# ALK2 Serine/threonine-protein kinase Haspin homolog ALK2, Saccharomyces cerevisiae [P32789]

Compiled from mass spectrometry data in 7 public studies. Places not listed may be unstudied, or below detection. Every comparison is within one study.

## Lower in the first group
• Saccharomyces cerevisiae BY4741 cells; 2 h glycerol at 37°C vs glucose, wild type: 1.6x (n=4)
• clarified lysate of Saccharomyces cerevisiae BY4742 cells from log-phase culture; desiccated and rehydrated soluble fraction vs total lysate: 1.7x (n=3)

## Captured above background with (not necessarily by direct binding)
• anti-FLAG pull-downs from Saccharomyces cerevisiae cells; FLAG-tagged Jlp2 pull-down vs HA-tagged Jlp2 control: quantified only in Jlp2-FLAG (n=4)
• anti-GFP pull-downs from meiotic Saccharomyces cerevisiae SK1 cells arrested at metaphase I (Cdc20 depleted) 8 h in sporulation medium; Ama1-GFP pull-down in spo13Δ cells vs Esp1-GFP pull-down: 14x (n=3)

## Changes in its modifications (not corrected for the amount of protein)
• S131 phosphorylation (P32789): Saccharomyces cerevisiae BY4741 cells; starvation vs exponential growth: quantified only in Exponential (n=2)
• S231 phosphorylation (P32789): Saccharomyces cerevisiae cells grown in synthetic dextrose complete medium; rapamycin for 1 h vs untreated, in npr1 deletion cells: 1.8x lower (n=3)
• S70 phosphorylation (P32789): Saccharomyces cerevisiae wild-type cells grown in synthetic dextrose complete medium; nitrogen starvation vs exponential growth, wild type: 1.7x lower (n=6)
• S93 phosphorylation (P32789): Saccharomyces cerevisiae wild-type cells grown in synthetic dextrose complete medium; nitrogen starvation vs exponential growth, wild type: 2.1x lower (n=6)